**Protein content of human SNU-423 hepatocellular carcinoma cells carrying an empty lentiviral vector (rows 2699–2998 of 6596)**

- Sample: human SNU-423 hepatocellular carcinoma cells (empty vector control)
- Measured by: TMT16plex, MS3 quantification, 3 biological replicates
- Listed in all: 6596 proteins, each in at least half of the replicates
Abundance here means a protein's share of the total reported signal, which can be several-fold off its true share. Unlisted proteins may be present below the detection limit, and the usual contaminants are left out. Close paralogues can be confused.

gene_name	protein_id	description	amount (ppm)
GCLC	P48506	Glutamate--cysteine ligase catalytic subunit	70
NUP35	Q8NFH5	Nucleoporin NUP35	70
BCAP29	Q9UHQ4	B-cell receptor-associated protein 29	70
MRPL13	Q9BYD1	Large ribosomal subunit protein uL13m	70
TRA2A	Q13595	Transformer-2 protein homolog alpha	70
PPP4R2	Q9NY27	Serine/threonine-protein phosphatase 4 regulatory subunit 2	70
PLD1	Q13393	Phospholipase D1	70
UQCRQ	O14949	Cytochrome b-c1 complex subunit 8	70
PRRC2B	Q5JSZ5	Protein PRRC2B	70
USP19	O94966	Ubiquitin carboxyl-terminal hydrolase 19	70
BCAM	P50895	Basal cell adhesion molecule	70
PSMG1	O95456	Proteasome assembly chaperone 1	70
FNBP1	Q96RU3	Formin-binding protein 1	70
CSNK2B	P67870	Casein kinase II subunit beta	70
SNX4	O95219	Sorting nexin-4	70
BTF3L4	Q96K17	Transcription factor BTF3 homolog 4	70
NRP2	O60462	Neuropilin-2	70
SDHB	P21912	Succinate dehydrogenase [ubiquinone] iron-sulfur subunit, mitochondrial	70
NARS2	Q96I59	Asparaginyl-tRNA synthetase	70
GTPBP10	A4D1E9	GTP-binding protein 10	69
PDCD4	Q53EL6	Programmed cell death protein 4	69
MRPS18A	Q9NVS2	Large ribosomal subunit protein mL66	69
IPO4	Q8TEX9	Importin-4	69
UBAP2	Q5T6F2	Ubiquitin-associated protein 2	69
GIT1	Q9Y2X7	ARF GTPase-activating protein GIT1	69
VIRMA	Q69YN4	Protein virilizer homolog	69
PLIN2	Q99541	Perilipin-2	69
KANK2	Q63ZY3	KN motif and ankyrin repeat domain-containing protein 2	69
LARP7	Q4G0J3	La-related protein 7	69
NHP2	Q9NX24	H/ACA ribonucleoprotein complex subunit 2	69
STRN	O43815	Striatin	69
HMGCL	P35914	Hydroxymethylglutaryl-CoA lyase, mitochondrial	69
GTF2H4	Q92759	General transcription factor IIH subunit 4	69
PRPSAP1	Q14558	Phosphoribosyl pyrophosphate synthase-associated protein 1	68
TRAPPC8	Q9Y2L5	Trafficking protein particle complex subunit 8	68
IDH3G	P51553	Isocitrate dehydrogenase [NAD] subunit gamma, mitochondrial	68
PLEKHA6	Q9Y2H5	Pleckstrin homology domain-containing family A member 6	68
WDR48	Q8TAF3	WD repeat-containing protein 48	68
LIN7C	Q9NUP9	Protein lin-7 homolog C	68
SAP30BP	Q9UHR5	SAP30-binding protein	68
TIAL1	Q01085	Nucleolysin TIAR	68
OSBPL9	Q96SU4	Oxysterol-binding protein-related protein 9	68
GDAP2	Q9NXN4	Ganglioside-induced differentiation-associated protein 2	68
SAP130	Q9H0E3	Histone deacetylase complex subunit SAP130	68
BAZ1A	Q9NRL2	Bromodomain adjacent to zinc finger domain protein 1A	68
MTX3	Q5HYI7	Metaxin-3	68
LRRC20	Q8TCA0	Leucine-rich repeat-containing protein 20	68
DCTN4	Q9UJW0	Dynactin subunit 4	68
ENDOD1	O94919	Endonuclease domain-containing 1 protein	68
SLC27A4	Q6P1M0	Long-chain fatty acid transport protein 4	68
RPS27L	Q71UM5	Ribosomal protein eS27-like	68
DAGLB	Q8NCG7	Diacylglycerol lipase-beta	68
RFK	Q969G6	Riboflavin kinase	67
HEBP2	Q9Y5Z4	Heme-binding protein 2	67
PDPK1	O15530	3-phosphoinositide-dependent protein kinase 1	67
TSG101	Q99816	Tumor susceptibility gene 101 protein	67
FUNDC2	Q9BWH2	FUN14 domain-containing protein 2	67
NBN	O60934	Nibrin	67
UBE3C	Q15386	Ubiquitin-protein ligase E3C	67
CHMP1A	Q9HD42	Charged multivesicular body protein 1a	67
GPRC5A	Q8NFJ5	Retinoic acid-induced protein 3	67
GNPDA1	P46926	Glucosamine-6-phosphate deaminase 1	67
CYB5R1	Q9UHQ9	NADH-cytochrome b5 reductase 1	67
RPP30	P78346	Ribonuclease P protein subunit p30	67
SH3BGRL	O75368	Adapter SH3BGRL	67
TFB1M	Q8WVM0	Dimethyladenosine transferase 1, mitochondrial	67
STX4	Q12846	Syntaxin-4	67
RIOX2	Q8IUF8	Ribosomal oxygenase 2	67
RCL1	Q9Y2P8	RNA 3'-terminal phosphate cyclase-like protein	66
EPHB2	P29323	Ephrin type-B receptor 2	66
WASHC5	Q12768	WASH complex subunit 5	66
FARS2	O95363	Phenylalanine--tRNA ligase, mitochondrial	66
RBM3	P98179	RNA-binding protein 3	66
ORC4	O43929	Origin recognition complex subunit 4	66
NT5C3A	Q9H0P0	Cytosolic 5'-nucleotidase 3A	66
UPF2	Q9HAU5	Regulator of nonsense transcripts 2	66
YES1	P07947	Tyrosine-protein kinase Yes	66
NEDD4	P46934	E3 ubiquitin-protein ligase NEDD4	66
SMAD5	Q99717	Mothers against decapentaplegic homolog 5	66
OSBPL11	Q9BXB4	Oxysterol-binding protein-related protein 11	66
CORO7	P57737	Coronin-7	66
ABRAXAS2	Q15018	BRISC complex subunit Abraxas 2	66
ZPR1	O75312	Zinc finger protein ZPR1	66
GNB2	P62879	Guanine nucleotide-binding protein G(I)/G(S)/G(T) subunit beta-2	66
PDZD11	Q5EBL8	PDZ domain-containing protein 11	66
INTS1	Q8N201	Integrator complex subunit 1	66
IPO8	O15397	Importin-8	66
LCMT1	Q9UIC8	Leucine carboxyl methyltransferase 1	66
THOC3	Q96J01	THO complex subunit 3	66
RABEPK	Q7Z6M1	Rab9 effector protein with kelch motifs	66
GIT2	Q14161	ARF GTPase-activating protein GIT2	66
AAMP	Q13685	Angio-associated migratory cell protein	66
LIMD1	Q9UGP4	LIM domain-containing protein 1	66
ZFP36L1	Q07352	mRNA decay activator protein ZFP36L1	66
COPS8	Q99627	COP9 signalosome complex subunit 8	66
CKAP2	Q8WWK9	Cytoskeleton-associated protein 2	66
SNRPA	P09012	U1 small nuclear ribonucleoprotein A	66
NIF3L1	Q9GZT8	NIF3-like protein 1	66
GLYR1	Q49A26	Cytokine-like nuclear factor N-PAC	66
GLMN	Q92990	Glomulin	66
PIP4K2C	Q8TBX8	Phosphatidylinositol 5-phosphate 4-kinase type-2 gamma	66
CDA	P32320	Cytidine deaminase	65
MRPL38	Q96DV4	Large ribosomal subunit protein mL38	65
RIPOR1	Q6ZS17	Rho family-interacting cell polarization regulator 1	65
TXNDC17	Q9BRA2	Thioredoxin domain-containing protein 17	65
TRIP10	Q15642	Cdc42-interacting protein 4	65
STRN4	Q9NRL3	Striatin-4	65
POLD3	Q15054	DNA polymerase delta subunit 3	65
RAPH1	Q70E73	Ras-associated and pleckstrin homology domains-containing protein 1	65
EFL1	Q7Z2Z2	Elongation factor-like GTPase 1	65
PPIP5K2	O43314	Inositol hexakisphosphate and diphosphoinositol-pentakisphosphate kinase 2	65
UTP18	Q9Y5J1	U3 small nucleolar RNA-associated protein 18 homolog	65
ANK2	Q01484	Ankyrin-2	65
NPC1	O15118	NPC intracellular cholesterol transporter 1	65
NPM3	O75607	Nucleoplasmin-3	65
VAMP8	Q9BV40	Vesicle-associated membrane protein 8	65
UBQLN4	Q9NRR5	Ubiquilin-4	65
MRPL44	Q9H9J2	Large ribosomal subunit protein mL44	65
DNAJC2	Q99543	DnaJ homolog subfamily C member 2	65
SUN2	Q9UH99	SUN domain-containing protein 2	65
CHMP1B	Q7LBR1	Charged multivesicular body protein 1b	65
STAT5B	P51692	Signal transducer and activator of transcription 5B	65
NOL9	Q5SY16	Polynucleotide 5'-hydroxyl-kinase NOL9	65
MRPL47	Q9HD33	Large ribosomal subunit protein uL29m	65
PGRMC2	O15173	Membrane-associated progesterone receptor component 2	65
MCRIP1	C9JLW8	Mapk-regulated corepressor-interacting protein 1	65
LYPLA1	O75608	Acyl-protein thioesterase 1	65
TMEM87A	Q8NBN3	Transmembrane protein 87A	65
ATP6V1H	Q9UI12	V-type proton ATPase subunit H	65
ADRM1	Q16186	Proteasomal ubiquitin receptor ADRM1	65
PFN2	P35080	Profilin-2	65
NFKB1	P19838	Nuclear factor NF-kappa-B p105 subunit	65
BPNT2	Q9NX62	Golgi-resident adenosine 3',5'-bisphosphate 3'-phosphatase	64
PTK2	Q05397	Focal adhesion kinase 1	64
CDK6	Q00534	Cyclin-dependent kinase 6	64
FMNL1	O95466	Formin-like protein 1	64
HEATR5B	Q9P2D3	HEAT repeat-containing protein 5B	64
GTPBP1	O00178	GTP-binding protein 1	64
ARAF	P10398	Serine/threonine-protein kinase A-Raf	64
MMAB	Q96EY8	Corrinoid adenosyltransferase MMAB	64
ROBO1	Q9Y6N7	Roundabout homolog 1	64
MARS2	Q96GW9	Methionine--tRNA ligase, mitochondrial	64
PNPO	Q9NVS9	Pyridoxine-5'-phosphate oxidase	64
CHUK	O15111	Inhibitor of nuclear factor kappa-B kinase subunit alpha	64
VPS4A	Q9UN37	Vacuolar protein sorting-associated protein 4A	64
ECSIT	Q9BQ95	Evolutionarily conserved signaling intermediate in Toll pathway, mitochondrial	64
ELP2	Q6IA86	Elongator complex protein 2	64
COG4	Q9H9E3	Conserved oligomeric Golgi complex subunit 4	64
AFG2A	Q8NB90	ATPase family gene 2 protein homolog A	64
SMARCE1	Q969G3	SWI/SNF-related matrix-associated actin-dependent regulator of chromatin subfamily E member 1	64
RB1CC1	Q8TDY2	RB1-inducible coiled-coil protein 1	64
ARFGEF1	Q9Y6D6	Brefeldin A-inhibited guanine nucleotide-exchange protein 1	64
RALB	P11234	Ras-related protein Ral-B	64
SIPA1	Q96FS4	Signal-induced proliferation-associated protein 1	63
HEXA	P06865	Beta-hexosaminidase subunit alpha	63
RBIS	Q8N0T1	Ribosomal biogenesis factor	63
GPC1	P35052	Glypican-1	63
TUBB2A	Q13885	Tubulin beta-2A chain	63
OXSR1	O95747	Serine/threonine-protein kinase OSR1	63
INPP4B	O15327	Inositol polyphosphate 4-phosphatase type II	63
HAGH	Q16775	Hydroxyacylglutathione hydrolase, mitochondrial	63
CDKAL1	Q5VV42	Threonylcarbamoyladenosine tRNA methylthiotransferase	63
TTC38	Q5R3I4	Tetratricopeptide repeat protein 38	63
NSD2	O96028	Histone-lysine N-methyltransferase NSD2	63
GNPTG	Q9UJJ9	N-acetylglucosamine-1-phosphotransferase subunit gamma	63
CMAS	Q8NFW8	N-acylneuraminate cytidylyltransferase	63
NUBP1	P53384	Cytosolic Fe-S cluster assembly factor NUBP1	63
CETN2	P41208	Centrin-2	63
GLUL	P15104	Glutamine synthetase	63
RP2	O75695	Protein XRP2	63
ABHD10	Q9NUJ1	Palmitoyl-protein thioesterase ABHD10, mitochondrial	63
EMC2	Q15006	ER membrane protein complex subunit 2	63
ZFP91	Q96JP5	E3 ubiquitin-protein ligase ZFP91	63
MRPL37	Q9BZE1	Large ribosomal subunit protein mL37	63
SPC24	Q8NBT2	Kinetochore protein Spc24	62
COPS7A	Q9UBW8	COP9 signalosome complex subunit 7a	62
PSMB10	P40306	Proteasome subunit beta type-10	62
GGA3	Q9NZ52	ADP-ribosylation factor-binding protein GGA3	62
INTS4	Q96HW7	Integrator complex subunit 4	62
FDX1	P10109	Adrenodoxin, mitochondrial	62
ACSF2	Q96CM8	Medium-chain acyl-CoA ligase ACSF2, mitochondrial	62
ENO3	P13929	Beta-enolase	62
DENND10	Q8TCE6	DENN domain-containing protein 10	62
COX5B	P10606	Cytochrome c oxidase subunit 5B, mitochondrial	62
ATP5PF	P18859	ATP synthase peripheral stalk subunit F6, mitochondrial	62
NUDCD2	Q8WVJ2	NudC domain-containing protein 2	62
CTBP1	Q13363	C-terminal-binding protein 1	62
HMGA2	P52926	High mobility group protein HMGI-C	62
CHP1	Q99653	Calcineurin B homologous protein 1	62
SMAP	O00193	Small acidic protein	62
SRRM1	Q8IYB3	Serine/arginine repetitive matrix protein 1	62
MLH1	P40692	DNA mismatch repair protein Mlh1	61
ETHE1	O95571	Persulfide dioxygenase ETHE1, mitochondrial	61
RBM4	Q9BWF3	RNA-binding protein 4	61
SMAD3	P84022	Mothers against decapentaplegic homolog 3	61
IDI1	Q13907	Isopentenyl-diphosphate Delta-isomerase 1	61
ALDH5A1	P51649	Succinate-semialdehyde dehydrogenase, mitochondrial	61
OSTC	Q9NRP0	Oligosaccharyltransferase complex subunit OSTC	61
STAT6	P42226	Signal transducer and activator of transcription 6	61
SYNRG	Q9UMZ2	Synergin gamma	61
IMP4	Q96G21	U3 small nucleolar ribonucleoprotein protein IMP4	61
ODR4	Q5SWX8	Protein odr-4 homolog	61
STK26	Q9P289	Serine/threonine-protein kinase 26	61
REPIN1	Q9BWE0	DNA-binding protein REPIN1	61
PIGK	Q92643	GPI-anchor transamidase	61
SPAG5	Q96R06	Sperm-associated antigen 5	61
CYC1	P08574	Cytochrome c1, heme protein, mitochondrial	61
PPFIBP1	Q86W92	Liprin-beta-1	61
GPHN	Q9NQX3	Gephyrin	61
NME7	Q9Y5B8	Nucleoside diphosphate kinase homolog 7	61
COG7	P83436	Conserved oligomeric Golgi complex subunit 7	61
PYCR1	P32322	Pyrroline-5-carboxylate reductase 1, mitochondrial	61
ABLIM3	O94929	Actin-binding LIM protein 3	61
COA3	Q9Y2R0	Cytochrome c oxidase assembly factor 3 homolog, mitochondrial	61
SAR1A	Q9NR31	Small COPII coat GTPase SAR1A	61
TMEM33	P57088	Transmembrane protein 33	61
MRPL45	Q9BRJ2	Large ribosomal subunit protein mL45	61
PPP4R1	Q8TF05	Serine/threonine-protein phosphatase 4 regulatory subunit 1	60
CDH1	P12830	Cadherin-1	60
ZMAT2	Q96NC0	Zinc finger matrin-type protein 2	60
ZW10	O43264	Centromere/kinetochore protein zw10 homolog	60
DHRS4	Q9BTZ2	Dehydrogenase/reductase SDR family member 4	60
RPL35	P42766	Large ribosomal subunit protein uL29	60
HERC2	O95714	E3 ubiquitin-protein ligase HERC2	60
GPC3	P51654	Glypican-3	60
PAXX	Q9BUH6	Protein PAXX	60
FANCD2	Q9BXW9	Fanconi anemia group D2 protein	60
TKFC	Q3LXA3	Triokinase/FMN cyclase	60
UBE2J1	Q9Y385	Ubiquitin-conjugating enzyme E2 J1	60
ATP5IF1	Q9UII2	ATPase inhibitor, mitochondrial	60
RDH13	Q8NBN7	Retinol dehydrogenase 13	60
SLC38A10	Q9HBR0	Solute carrier family 38 member 10	60
HTRA2	O43464	Serine protease HTRA2, mitochondrial	60
MORC3	Q14149	MORC family CW-type zinc finger protein 3	60
MORC2	Q9Y6X9	ATPase MORC2	60
USP36	Q9P275	Ubiquitin carboxyl-terminal hydrolase 36	60
FKBP2	P26885	Peptidyl-prolyl cis-trans isomerase FKBP2	60
BRD3	Q15059	Bromodomain-containing protein 3	59
TIMM10	P62072	Mitochondrial import inner membrane translocase subunit Tim10	59
NAPA	P54920	Alpha-soluble NSF attachment protein	59
LAMTOR1	Q6IAA8	Ragulator complex protein LAMTOR1	59
FTSJ1	Q9UET6	tRNA (cytidine(32)/guanosine(34)-2'-O)-methyltransferase	59
COX7A2	P14406	Cytochrome c oxidase subunit 7A2, mitochondrial	59
MOXD1	Q6UVY6	DBH-like monooxygenase protein 1	59
UBXN7	O94888	UBX domain-containing protein 7	59
HIP1R	O75146	Huntingtin-interacting protein 1-related protein	59
LPCAT1	Q8NF37	Lysophosphatidylcholine acyltransferase 1	59
KAT7	O95251	Histone acetyltransferase KAT7	59
FCHO2	Q0JRZ9	F-BAR domain only protein 2	59
ANAPC7	Q9UJX3	Anaphase-promoting complex subunit 7	59
MELTF	P08582	Melanotransferrin	59
MANBA	O00462	Beta-mannosidase	59
AATF	Q9NY61	Protein AATF	59
GTF2F2	P13984	General transcription factor IIF subunit 2	59
PPP4C	P60510	Serine/threonine-protein phosphatase 4 catalytic subunit	59
IMPDH1	P20839	Inosine-5'-monophosphate dehydrogenase 1	59
GLT8D1	Q68CQ7	Glycosyltransferase 8 domain-containing protein 1	59
EHMT2	Q96KQ7	Histone-lysine N-methyltransferase EHMT2	59
JPT2	Q9H910	Jupiter microtubule associated homolog 2	59
PROX1	Q92786	Prospero homeobox protein 1	59
SSR1	P43307	Translocon-associated protein subunit alpha	59
PIH1D1	Q9NWS0	PIH1 domain-containing protein 1	59
ZC3H7B	Q9UGR2	Zinc finger CCCH domain-containing protein 7B	59
ALKBH5	Q6P6C2	RNA demethylase ALKBH5	59
NDUFA5	Q16718	NADH dehydrogenase [ubiquinone] 1 alpha subcomplex subunit 5	59
RABL3	Q5HYI8	Rab-like protein 3	59
THUMPD3	Q9BV44	tRNA (guanine(6)-N(2))-methyltransferase THUMP3	59
ZRANB2	O95218	Zinc finger Ran-binding domain-containing protein 2	58
DIMT1	Q9UNQ2	Dimethyladenosine transferase	58
TAF6	P49848	Transcription initiation factor TFIID subunit 6	58
SIRT6	Q8N6T7	NAD-dependent protein deacylase sirtuin-6	58
FARP1	Q9Y4F1	FERM, ARHGEF and pleckstrin domain-containing protein 1	58
LANCL2	Q9NS86	LanC-like protein 2	58
RSBN1L	Q6PCB5	Lysine-specific demethylase RSBN1L	58
ITSN1	Q15811	Intersectin-1	58
PPM1B	O75688	Protein phosphatase 1B	58
METTL1	Q9UBP6	tRNA (guanine-N(7)-)-methyltransferase	58
MRPL15	Q9P015	Large ribosomal subunit protein uL15m	58
MTIF2	P46199	Translation initiation factor IF-2, mitochondrial	58
SEC62	Q99442	Translocation protein SEC62	58
PANK4	Q9NVE7	4'-phosphopantetheine phosphatase	58
NUP62	P37198	Nuclear pore glycoprotein p62	58
PIK3C3	Q8NEB9	Phosphatidylinositol 3-kinase catalytic subunit type 3	58
DNTTIP1	Q9H147	Deoxynucleotidyltransferase terminal-interacting protein 1	58
RAB3B	P20337	Ras-related protein Rab-3B	58
AGA	P20933	N(4)-(beta-N-acetylglucosaminyl)-L-asparaginase	58
PHKB	Q93100	Phosphorylase b kinase regulatory subunit beta	58
NOL7	Q9UMY1	U3 small nucleolar RNA-associated protein NOL7	58
CC2D1B	Q5T0F9	Coiled-coil and C2 domain-containing protein 1B	58
KIF3B	O15066	Kinesin-like protein KIF3B	58
EXOSC3	Q9NQT5	Exosome complex component RRP40	58
COX20	Q5RI15	Cytochrome c oxidase assembly protein COX20, mitochondrial	58
ARHGEF7	Q14155	Rho guanine nucleotide exchange factor 7	58
STRBP	Q96SI9	Spermatid perinuclear RNA-binding protein	58
ARFGAP2	Q8N6H7	ADP-ribosylation factor GTPase-activating protein 2	58
INTS6	Q9UL03	Integrator complex subunit 6	58
DHX57	Q6P158	Putative ATP-dependent RNA helicase DHX57	58
C1QBP	Q07021	Complement component 1 Q subcomponent-binding protein, mitochondrial	57
APPL1	Q9UKG1	DCC-interacting protein 13-alpha	57
WTAP	Q15007	Pre-mRNA-splicing regulator WTAP	57